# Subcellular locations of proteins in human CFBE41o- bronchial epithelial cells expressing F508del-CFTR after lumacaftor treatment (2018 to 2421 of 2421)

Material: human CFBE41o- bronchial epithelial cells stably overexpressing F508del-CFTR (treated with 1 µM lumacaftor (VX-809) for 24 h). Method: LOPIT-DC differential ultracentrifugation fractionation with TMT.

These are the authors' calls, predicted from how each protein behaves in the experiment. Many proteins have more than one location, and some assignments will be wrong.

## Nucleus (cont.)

| Gene name | Protein name | Note |
| --- | --- | --- |
| WTAP | Pre-mRNA-splicing regulator WTAP |  |
| XAB2 | Pre-mRNA-splicing factor SYF1 |  |
| XRCC4 | DNA repair protein XRCC4 |  |
| XRCC5 | X-ray repair cross-complementing protein 5 |  |
| XRN1 | 5'-3' exoribonuclease 1 | UniProt gives cytoplasm |
| XRN2 | 5'-3' exoribonuclease 2 |  |
| YJU2 | Splicing factor YJU2 |  |
| YLPM1 | YLP motif-containing protein 1 |  |
| YTHDC2 | 3'-5' RNA helicase YTHDC2 | UniProt gives cytoplasm and perinuclear region |
| ZBTB21 | Zinc finger and BTB domain-containing protein 21 |  |
| ZC3H14 | Zinc finger CCCH domain-containing protein 14 |  |
| ZC3H4 | Zinc finger CCCH domain-containing protein 4 |  |
| ZCCHC8 | Zinc finger CCHC domain-containing protein 8 |  |
| ZFR | Zinc finger RNA-binding protein |  |
| ZGPAT | Zinc finger CCCH-type with G patch domain-containing protein |  |
| ZNF326 | DBIRD complex subunit ZNF326 |  |
| ZNF346 | Zinc finger protein 346 |  |
| ZNF525 | Zinc finger protein 525 |  |
| ZNF574 | Zinc finger protein 574 |  |
| ZNF593 | Zinc finger protein 593 |  |
| ZNF830 | Zinc finger protein 830 |  |
| ZNFX1 | NFX1-type zinc finger-containing protein 1 | UniProt gives mitochondrion and cytoplasm |
| ZNHIT6 | Box C/D snoRNA protein 1 |  |

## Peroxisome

| Symbol | Protein | Note |
| --- | --- | --- |
| ABCD1 | ATP-binding cassette sub-family D member 1 |  |
| ABCD3 | ATP-binding cassette sub-family D member 3 |  |
| ACAA1 | 3-ketoacyl-CoA thiolase, peroxisomal |  |
| ACOT8 | Acyl-coenzyme A thioesterase 8 |  |
| ACOX1 | Peroxisomal acyl-coenzyme A oxidase 1 |  |
| ACOX3 | Peroxisomal acyl-coenzyme A oxidase 3 |  |
| AGPS | Alkyldihydroxyacetonephosphate synthase, peroxisomal |  |
| CAT | Catalase |  |
| COL7A1 | Collagen alpha-1(VII) chain | UniProt gives secreted and extracellular space |
| CRTAP | Cartilage-associated protein | UniProt gives secreted and extracellular space |
| DECR2 | Peroxisomal 2,4-dienoyl-CoA reductase [(3E)-enoyl-CoA-producing] |  |
| DHRS4 | Dehydrogenase/reductase SDR family member 4 |  |
| FAR1 | Fatty acyl-CoA reductase 1 |  |
| GNPAT | Dihydroxyacetone phosphate acyltransferase |  |
| HACL1 | 2-hydroxyacyl-CoA lyase 1 |  |
| HSD17B4 | Peroxisomal multifunctional enzyme type 2 |  |
| P4HA1 | Prolyl 4-hydroxylase subunit alpha-1 | UniProt gives endoplasmic reticulum |
| PEX13 | Peroxisomal membrane protein PEX13 |  |
| PEX14 | Peroxisomal membrane protein PEX14 |  |
| PEX3 | Peroxisomal biogenesis factor 3 |  |
| PLOD3 | Multifunctional procollagen lysine hydroxylase and glycosyltransferase LH3 | UniProt gives rough endoplasmic reticulum and endoplasmic reticulum |
| SCP2 | Sterol carrier protein 2 |  |
| SLC25A17 | Peroxisomal membrane protein PMP34 |  |

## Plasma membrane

| Gene name | Description | Note |
| --- | --- | --- |
| ABCG2 | Broad substrate specificity ATP-binding cassette transporter ABCG2 |  |
| ADGRE5 | Adhesion G protein-coupled receptor E5 |  |
| ADGRL2 | Adhesion G protein-coupled receptor L2 |  |
| AHNAK | Neuroblast differentiation-associated protein AHNAK | UniProt gives nucleus |
| AHNAK2 | Protein AHNAK2 | UniProt gives nucleus |
| AIFM2 | Ferroptosis suppressor protein 1 |  |
| ALCAM | CD166 antigen |  |
| ALPG | Alkaline phosphatase, germ cell type |  |
| ALPP | Alkaline phosphatase, placental type |  |
| ANO6 | Anoctamin-6 |  |
| ANPEP | Aminopeptidase N |  |
| ARF6 | ADP-ribosylation factor 6 |  |
| ATP13A3 | Polyamine-transporting ATPase 13A3 | UniProt gives recycling endosome membrane and early endosome membrane |
| ATP1A1 | Sodium/potassium-transporting ATPase subunit alpha-1 |  |
| ATP1B1 | Sodium/potassium-transporting ATPase subunit beta-1 |  |
| ATP1B3 | Sodium/potassium-transporting ATPase subunit beta-3 |  |
| ATP2B1 | Plasma membrane calcium-transporting ATPase 1 |  |
| ATP2B4 | Plasma membrane calcium-transporting ATPase 4 |  |
| ATP8B1 | Phospholipid-transporting ATPase IC |  |
| AXL | Tyrosine-protein kinase receptor UFO |  |
| BCAM | Basal cell adhesion molecule |  |
| BCL2L12 | Bcl-2-like protein 12 |  |
| BSG | Basigin |  |
| CADM4 | Cell adhesion molecule 4 |  |
| CD44 | CD44 antigen |  |
| CD47 | Leukocyte surface antigen CD47 |  |
| CD81 | Tetraspanin |  |
| CDCA3 | Cell division cycle-associated protein 3 | UniProt gives cytoplasm and cytosol |
| CDCP1 | CUB domain-containing protein 1 |  |
| CDH1 | Cadherin-1 |  |
| CDH2 | Cadherin-2 |  |
| CEMIP2 | Cell surface hyaluronidase CEMIP2 |  |
| CLDND1 | Claudin domain containing 1 |  |
| CNNM3 | Metal transporter CNNM3 |  |
| CTNNA1 | Catenin alpha-1 |  |
| CTNNA2 | Catenin alpha-2 |  |
| CTNNB1 | Catenin beta-1 |  |
| CTNND1 | Catenin delta-1 |  |
| DAG1 | Dystroglycan 1 |  |
| DSG2 | Desmoglein-2 |  |
| DYSF | Dysferlin |  |
| EFR3A | Protein EFR3 homolog A |  |
| EGFR | Epidermal growth factor receptor |  |
| EPB41L2 | Band 4.1-like protein 2 |  |
| EPCAM | Epithelial cell adhesion molecule |  |
| EPHA2 | Ephrin type-A receptor 2 |  |
| EPHB2 | Ephrin type-B receptor 2 |  |
| EPHB4 | Ephrin type-B receptor 4 |  |
| EPS8 | Epidermal growth factor receptor kinase substrate 8 | UniProt gives cytoplasm and cell cortex |
| ERBB2 | Receptor tyrosine-protein kinase erbB-2 |  |
| F3 | Tissue factor |  |
| GNA11 | Guanine nucleotide-binding protein subunit alpha-11 |  |
| GNA13 | Guanine nucleotide-binding protein subunit alpha-13 |  |
| GNAI2 | Guanine nucleotide-binding protein G(i) subunit alpha-2 |  |
| GNAI3 | Guanine nucleotide-binding protein G(i) subunit alpha-3 |  |
| GNAQ | Guanine nucleotide-binding protein G(q) subunit alpha |  |
| GNAS | Guanine nucleotide-binding protein G(s) subunit alpha isoforms XLas |  |
| GNB1 | Guanine nucleotide-binding protein G(I)/G(S)/G(T) subunit beta-1 |  |
| GNG12 | Guanine nucleotide-binding protein G(I)/G(S)/G(O) subunit gamma-12 |  |
| GPRIN1 | G protein-regulated inducer of neurite outgrowth 1 |  |
| HEG1 | Protein HEG homolog 1 |  |
| HLA-A | HLA class I histocompatibility antigen, A alpha chain |  |
| HLA-B | HLA class I histocompatibility antigen, B alpha chain |  |
| HRAS | GTPase HRas |  |
| ICAM1 | Intercellular adhesion molecule 1 |  |
| IGF1R | Tyrosine-protein kinase receptor |  |
| IGSF3 | Immunoglobulin superfamily member 3 |  |
| INPP5A | inositol-polyphosphate 5-phosphatase |  |
| ITGA2 | Integrin alpha-2 |  |
| ITGA3 | Integrin alpha-3 |  |
| ITGA6 | Integrin alpha-6 |  |
| ITGAV | Integrin alpha-V |  |
| ITGB1 | Integrin beta-1 |  |
| ITGB5 | Integrin beta-5 |  |
| ITGB6 | Integrin beta |  |
| ITPRID2 | ITPR interacting domain containing 2 |  |
| JUP | Junction plakoglobin |  |
| KIRREL1 | Kin of IRRE-like protein 1 |  |
| L1CAM | Neural cell adhesion molecule L1 |  |
| LGALS3 | Galectin-3 |  |
| LGALS8 | Galectin-8 | UniProt gives cytoplasmic vesicle and cytoplasm |
| LRRC1 | Leucine-rich repeat-containing protein 1 | UniProt gives cytoplasm and membrane |
| LRRC57 | Leucine-rich repeat-containing protein 57 |  |
| LSR | Lipolysis-stimulated lipoprotein receptor |  |
| LYN | Tyrosine-protein kinase Lyn |  |
| MAL2 | Protein MAL2 |  |
| MBP | Myelin basic protein |  |
| MCAM | Cell surface glycoprotein MUC18 |  |
| MET | Hepatocyte growth factor receptor |  |
| MYOF | Myoferlin |  |
| NECTIN2 | Nectin-2 |  |
| NEGR1 | Neuronal growth regulator 1 |  |
| NHERF1 | Na(+)/H(+) exchange regulatory cofactor NHE-RF1 |  |
| NHERF2 | Na(+)/H(+) exchange regulatory cofactor NHE-RF2 |  |
| NPTN | Neuroplastin |  |
| NRAS | GTPase NRas |  |
| NT5E | 5'-nucleotidase |  |
| PLCD3 | 1-phosphatidylinositol 4,5-bisphosphate phosphodiesterase delta-3 |  |
| PLSCR3 | Phospholipid scramblase |  |
| PLXNA1 | Plexin-A1 |  |
| PLXNB2 | Plexin-B2 |  |
| PODXL | Podocalyxin |  |
| PRKCD | Protein kinase C delta type |  |
| PROCR | Endothelial protein C receptor |  |
| PSEN1 | Presenilin-1 |  |
| PTGFRN | Prostaglandin F2 receptor negative regulator | UniProt gives endoplasmic reticulum and Golgi |
| PTK7 | Inactive tyrosine-protein kinase 7 |  |
| PTPRF | Receptor-type tyrosine-protein phosphatase F |  |
| PTPRK | Receptor-type tyrosine-protein phosphatase kappa |  |
| PVR | PVR cell adhesion molecule |  |
| RAB13 | Ras-related protein Rab-13 |  |
| RAB23 | Ras-related protein Rab-23 |  |
| RAB35 | Ras-related protein Rab-35 |  |
| RAB8A | Ras-related protein Rab-8A |  |
| RAB8B | Ras-related protein Rab-8B |  |
| RAC1 | Ras-related C3 botulinum toxin substrate 1 |  |
| RALA | Ras-related protein Ral-A |  |
| RALB | Ras-related protein Ral-B |  |
| RAP1A | Ras-related protein Rap-1A |  |
| RAP1BL | Ras-related protein Rap-1b-like protein |  |
| RAP2B | Ras-related protein Rap-2b | UniProt gives recycling endosome membrane |
| RGS19 | Regulator of G-protein signaling 19 |  |
| RHOF | Rho-related GTP-binding protein RhoF |  |
| RHOG | Rho-related GTP-binding protein RhoG |  |
| RP2 | Protein XRP2 |  |
| RRAS2 | Ras-related protein R-Ras2 |  |
| SH3BP4 | SH3 domain-binding protein 4 |  |
| SLC12A7 | Solute carrier family 12 member 7 |  |
| SLC16A1 | Monocarboxylate transporter 1 |  |
| SLC1A4 | Neutral amino acid transporter A |  |
| SLC1A5 | Neutral amino acid transporter B(0) |  |
| SLC26A2 | Sulfate transporter |  |
| SLC2A1 | Solute carrier family 2, facilitated glucose transporter member 1 |  |
| SLC30A1 | Proton-coupled zinc antiporter SLC30A1 |  |
| SLC38A1 | Sodium-coupled neutral amino acid symporter 1 |  |
| SLC39A14 | Metal cation symporter ZIP14 |  |
| SLC3A2 | Amino acid transporter heavy chain SLC3A2 |  |
| SLC44A1 | Choline transporter-like protein 1 |  |
| SLC44A2 | Choline transporter-like protein 2 |  |
| SLC5A6 | Sodium-dependent multivitamin transporter |  |
| SLC7A1 | High affinity cationic amino acid transporter 1 |  |
| SLC7A5 | Large neutral amino acids transporter small subunit 1 |  |
| SNAP23 | Synaptosomal-associated protein 23 |  |
| STX4 | Syntaxin-4 |  |
| STXBP3 | Syntaxin-binding protein 3 |  |
| TACSTD2 | Tumor-associated calcium signal transducer 2 |  |
| TENM3 | Teneurin-3 |  |
| TPBG | Trophoblast glycoprotein |  |
| TXNIP | Thioredoxin-interacting protein | UniProt gives cytoplasm and nucleus |
| UBTD1 | Ubiquitin domain-containing protein 1 |  |
| YES1 | Tyrosine-protein kinase |  |
| ZDHHC5 | Palmitoyltransferase ZDHHC5 |  |

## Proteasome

| Gene | Protein | Note |
| --- | --- | --- |
| DERA | Deoxyribose-phosphate aldolase |  |
| HERC1 | Probable E3 ubiquitin-protein ligase HERC1 |  |
| POLR3A | DNA-directed RNA polymerase III subunit RPC1 |  |
| POLR3B | DNA-directed RNA polymerase III subunit RPC2 |  |
| POLR3C | DNA-directed RNA polymerase III subunit RPC3 | UniProt gives nucleus |
| POLR3F | DNA-directed RNA polymerase III subunit RPC6 | UniProt gives nucleus |
| PSMA1 | Proteasome subunit alpha type-1 |  |
| PSMA2 | Proteasome subunit alpha type-2 |  |
| PSMA3 | Proteasome subunit alpha type-3 |  |
| PSMA4 | Proteasome subunit alpha type-4 |  |
| PSMA5 | Proteasome subunit alpha type-5 |  |
| PSMA6 | Proteasome subunit alpha type-6 |  |
| PSMA7 | Proteasome subunit alpha type-7 |  |
| PSMB1 | Proteasome subunit beta type-1 |  |
| PSMB10 | Proteasome subunit beta type-10 |  |
| PSMB2 | Proteasome subunit beta type-2 |  |
| PSMB3 | Proteasome subunit beta type-3 |  |
| PSMB4 | Proteasome subunit beta type-4 |  |
| PSMB5 | Proteasome subunit beta type-5 |  |
| PSMB6 | Proteasome subunit beta type-6 |  |
| PSMB7 | Proteasome subunit beta type-7 |  |
| PSMB8 | Proteasome subunit beta type-8 |  |
| PSMB9 | Proteasome subunit beta |  |
| PSMC1 | 26S proteasome regulatory subunit 4 |  |
| PSMC2 | 26S proteasome regulatory subunit 7 |  |
| PSMC3 | 26S proteasome regulatory subunit 6A |  |
| PSMC4 | 26S proteasome regulatory subunit 6B |  |
| PSMC5 | 26S proteasome regulatory subunit 8 |  |
| PSMC6 | 26S proteasome regulatory subunit 10B |  |
| PSMD1 | 26S proteasome non-ATPase regulatory subunit 1 |  |
| PSMD11 | 26S proteasome non-ATPase regulatory subunit 11 |  |
| PSMD12 | 26S proteasome non-ATPase regulatory subunit 12 |  |
| PSMD13 | 26S proteasome non-ATPase regulatory subunit 13 |  |
| PSMD14 | 26S proteasome non-ATPase regulatory subunit 14 |  |
| PSMD2 | 26S proteasome non-ATPase regulatory subunit 2 |  |
| PSMD3 | 26S proteasome non-ATPase regulatory subunit 3 |  |
| PSMD4 | 26S proteasome non-ATPase regulatory subunit 4 |  |
| PSMD6 | 26S proteasome non-ATPase regulatory subunit 6 |  |
| PSMD7 | 26S proteasome non-ATPase regulatory subunit 7 |  |
| PSMD8 | 26S proteasome non-ATPase regulatory subunit 8 |  |
| PSME1 | Proteasome activator complex subunit 1 |  |
| PSME2 | Proteasome activator complex subunit 2 |  |
| PSME4 | Proteasome activator complex subunit 4 |  |
| TXNL1 | Thioredoxin-like protein 1 |  |
| UBE3A | Ubiquitin-protein ligase E3A |  |
| UBR4 | E3 ubiquitin-protein ligase UBR4 |  |
| UCHL5 | Ubiquitin carboxyl-terminal hydrolase |  |

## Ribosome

| Symbol | Protein name | Note |
| --- | --- | --- |
| ANKRD17 | Ankyrin repeat domain-containing protein 17 |  |
| ASDURF | ASNSD1 upstream open reading frame protein |  |
| ASPM | Abnormal spindle-like microcephaly-associated protein |  |
| ATXN2 | Ataxin 2 |  |
| ATXN2L | Ataxin-2-like protein |  |
| CAMK2G | Calcium/calmodulin-dependent protein kinase type II subunit gamma | UniProt gives sarcoplasmic reticulum membrane |
| CEP131 | Centrosomal protein of 131 kDa |  |
| CHLSN | Protein cholesin | UniProt gives secreted |
| CLUH | Clustered mitochondria protein homolog |  |
| CSDE1 | Cold shock domain-containing protein E1 |  |
| DDX1 | ATP-dependent RNA helicase DDX1 |  |
| DDX6 | Probable ATP-dependent RNA helicase DDX6 |  |
| DHX36 | ATP-dependent DNA/RNA helicase DHX36 |  |
| EIF2A | Eukaryotic translation initiation factor 2A |  |
| EIF2AK2 | Interferon-induced, double-stranded RNA-activated protein kinase |  |
| EIF4E | Eukaryotic translation initiation factor 4E |  |
| EIF4E2 | Eukaryotic translation initiation factor 4E type 2 |  |
| EIF4G1 | Eukaryotic translation initiation factor 4 gamma 1 |  |
| EIF4G2 | Eukaryotic translation initiation factor 4 gamma 2 |  |
| EIF4G3 | Eukaryotic translation initiation factor 4 gamma 3 |  |
| FAM50A | Protein FAM50A | UniProt gives nucleus |
| FAM98A | Protein FAM98A |  |
| FARSA | Phenylalanine--tRNA ligase alpha subunit |  |
| FARSB | Phenylalanine--tRNA ligase beta subunit |  |
| FAU | FAU ubiquitin like and ribosomal protein S30 fusion |  |
| FKBP3 | Peptidyl-prolyl cis-trans isomerase FKBP3 | UniProt gives nucleus |
| GCN1 | Stalled ribosome sensor GCN1 |  |
| HABP4 | Intracellular hyaluronan-binding protein 4 |  |
| HELZ | Probable helicase with zinc finger domain | UniProt gives nucleus |
| HELZ2 | 3'-5' exoribonuclease HELZ2 |  |
| IBTK | Inhibitor of Bruton tyrosine kinase |  |
| IGF2BP1 | Insulin-like growth factor 2 mRNA-binding protein 1 |  |
| LARP4 | La-related protein 4 |  |
| LARP4B | La-related protein 4B |  |
| LSM12 | LSM12 homolog |  |
| MCRIP1 | MAPK regulated corepressor interacting protein 1 |  |
| MCRIP2 | MAPK regulated corepressor interacting protein 2 |  |
| METAP2 | Methionine aminopeptidase 2 |  |
| MIOS | GATOR2 complex protein MIOS | UniProt gives lysosome |
| MMTAG2 | Multiple myeloma tumor-associated protein 2 |  |
| MTHFD1 | C-1-tetrahydrofolate synthase, cytoplasmic |  |
| NAA30 | N-alpha-acetyltransferase 30 |  |
| NAA38 | N-alpha-acetyltransferase 38, NatC auxiliary subunit |  |
| NUFIP2 | FMR1-interacting protein NUFIP2 |  |
| OAS3 | 2'-5'-oligoadenylate synthase 3 |  |
| PA2G4 | Proliferation-associated protein 2G4 |  |
| PABPC4 | Polyadenylate-binding protein 4 |  |
| PAN3 | PAN2-PAN3 deadenylation complex subunit PAN3 |  |
| PCBP2 | Poly(rC)-binding protein 2 |  |
| PRKRA | Interferon-inducible double-stranded RNA-dependent protein kinase activator A |  |
| PRRC2C | Proline rich coiled-coil 2C |  |
| PURA | Transcriptional activator protein Pur-alpha | UniProt gives nucleus |
| RACK1 | Small ribosomal subunit protein RACK1 |  |
| RALGAPA1 | Ral GTPase activating protein catalytic subunit alpha 1 |  |
| RBM18 | Probable RNA-binding protein 18 |  |
| RBM42 | RNA-binding protein 42 |  |
| RBM47 | RNA-binding protein 47 |  |
| RBMS1 | RNA-binding motif, single-stranded-interacting protein 1 | UniProt gives nucleus |
| RC3H1 | Roquin-1 |  |
| RC3H2 | Roquin-2 |  |
| RPL10 | Large ribosomal subunit protein uL16 |  |
| RPL10A | Large ribosomal subunit protein uL1 |  |
| RPL11 | Large ribosomal subunit protein uL5 |  |
| RPL12 | Large ribosomal subunit protein uL11 |  |
| RPL13 | Large ribosomal subunit protein eL13 |  |
| RPL13A | Large ribosomal subunit protein uL13 |  |
| RPL14 | Large ribosomal subunit protein eL14 |  |
| RPL15 | Ribosomal protein L15 |  |
| RPL17 | Large ribosomal subunit protein uL22 |  |
| RPL18 | Ribosomal protein L18 |  |
| RPL18A | Large ribosomal subunit protein eL20 |  |
| RPL19 | Large ribosomal subunit protein eL19 |  |
| RPL21 | Large ribosomal subunit protein eL21 |  |
| RPL22 | Large ribosomal subunit protein eL22 |  |
| RPL22L1 | Ribosomal protein L22 like 1 |  |
| RPL23 | Large ribosomal subunit protein uL14 |  |
| RPL23A | Large ribosomal subunit protein uL23 |  |
| RPL24 | Large ribosomal subunit protein eL24 |  |
| RPL26 | Large ribosomal subunit protein uL24 |  |
| RPL27 | Large ribosomal subunit protein eL27 |  |
| RPL27A | Large ribosomal subunit protein uL15 |  |
| RPL28 | Large ribosomal subunit protein eL28 |  |
| RPL29 | Large ribosomal subunit protein eL29 |  |
| RPL3 | Large ribosomal subunit protein uL3 |  |
| RPL30 | Large ribosomal subunit protein eL30 |  |
| RPL31 | Large ribosomal subunit protein eL31 |  |
| RPL32 | Ribosomal protein L32 |  |
| RPL34 | Large ribosomal subunit protein eL34 |  |
| RPL35 | Large ribosomal subunit protein uL29 |  |
| RPL35A | Large ribosomal subunit protein eL33 |  |
| RPL36 | Large ribosomal subunit protein eL36 |  |
| RPL36A | Ribosomal protein L36a |  |
| RPL37A | Large ribosomal subunit protein eL43 |  |
| RPL38 | Large ribosomal subunit protein eL38 |  |
| RPL4 | Large ribosomal subunit protein uL4 |  |
| RPL5 | Large ribosomal subunit protein uL18 |  |
| RPL6 | Large ribosomal subunit protein eL6 |  |
| RPL7 | Large ribosomal subunit protein uL30 |  |
| RPL7A | Large ribosomal subunit protein eL8 |  |
| RPL8 | Large ribosomal subunit protein uL2 |  |
| RPL9 | Large ribosomal subunit protein uL6 |  |
| RPLP0 | Large ribosomal subunit protein uL10 |  |
| RPLP1 | Large ribosomal subunit protein P1 |  |
| RPLP2 | Large ribosomal subunit protein P2 |  |
| RPS10 | Small ribosomal subunit protein eS10 |  |
| RPS11 | Small ribosomal subunit protein uS17 |  |
| RPS12 | Small ribosomal subunit protein eS12 |  |
| RPS13 | Small ribosomal subunit protein uS15 |  |
| RPS14 | Small ribosomal subunit protein uS11 |  |
| RPS15 | Small ribosomal subunit protein uS19 |  |
| RPS15A | Small ribosomal subunit protein uS8 |  |
| RPS16 | Small ribosomal subunit protein uS9 |  |
| RPS17 | Small ribosomal subunit protein eS17 |  |
| RPS18 | Small ribosomal subunit protein uS13 |  |
| RPS19 | Small ribosomal subunit protein eS19 |  |
| RPS2 | Small ribosomal subunit protein uS5 |  |
| RPS20 | Small ribosomal subunit protein uS10 |  |
| RPS21 | Small ribosomal subunit protein eS21 |  |
| RPS23 | Small ribosomal subunit protein uS12 |  |
| RPS24 | 40S ribosomal protein S24 |  |
| RPS25 | Small ribosomal subunit protein eS25 |  |
| RPS26 | Small ribosomal subunit protein eS26 |  |
| RPS27 | Small ribosomal subunit protein eS27 |  |
| RPS28 | Small ribosomal subunit protein eS28 |  |
| RPS3 | Small ribosomal subunit protein uS3 |  |
| RPS3A | Small ribosomal subunit protein eS1 |  |
| RPS4X | Small ribosomal subunit protein eS4, X isoform |  |
| RPS5 | Small ribosomal subunit protein uS7 |  |
| RPS6 | Small ribosomal subunit protein eS6 |  |
| RPS7 | Small ribosomal subunit protein eS7 |  |
| RPS8 | Small ribosomal subunit protein eS8 |  |
| RPSA | Small ribosomal subunit protein uS2 |  |
| RTCB | RNA-splicing ligase RtcB homolog |  |
| SAMD9 | Sterile alpha motif domain-containing protein 9 |  |
| SERBP1 | SERPINE1 mRNA-binding protein 1 |  |
| STAU1 | Double-stranded RNA-binding protein Staufen homolog 1 |  |
| STRAP | Serine-threonine kinase receptor-associated protein |  |
| TARBP2 | RISC-loading complex subunit TARBP2 |  |
| TDRD3 | Tudor domain-containing protein 3 |  |
| TMA7 | Translation machinery-associated protein 7 |  |
| TNRC6B | Trinucleotide repeat-containing gene 6B protein |  |
| TOP3B | DNA topoisomerase 3-beta-1 |  |
| TSPYL5 | Testis-specific Y-encoded-like protein 5 |  |
| UPF1 | Regulator of nonsense transcripts 1 |  |
| UPP1 | Uridine phosphorylase 1 |  |
| UXT | Protein UXT |  |
| VPS50 | Syndetin | UniProt gives recycling endosome and membrane |
| VPS51 | Vacuolar protein sorting-associated protein 51 homolog | UniProt gives Golgi and recycling endosome |
| VPS52 | Vacuolar protein sorting-associated protein 52 homolog | UniProt gives Golgi and endosome membrane |
| VPS53 | Vacuolar protein sorting-associated protein 53 homolog | UniProt gives Golgi and endosome membrane |
| WDR24 | GATOR2 complex protein WDR24 | UniProt gives lysosome |
| WDR59 | GATOR2 complex protein WDR59 | UniProt gives lysosome |
| YBX1 | Y-box-binding protein 1 |  |
| YTHDF1 | YTH domain-containing family protein 1 |  |
| YTHDF3 | YTH domain-containing family protein |  |
| ZC3H15 | Zinc finger CCCH domain-containing protein 15 |  |
| ZC3HAV1 | Zinc finger CCCH-type containing, antiviral 1 |  |
| ZCCHC17 | Zinc finger CCHC domain-containing protein 17 | UniProt gives nucleus and nucleolus |
| ZNF706 | Zinc finger protein 706 |  |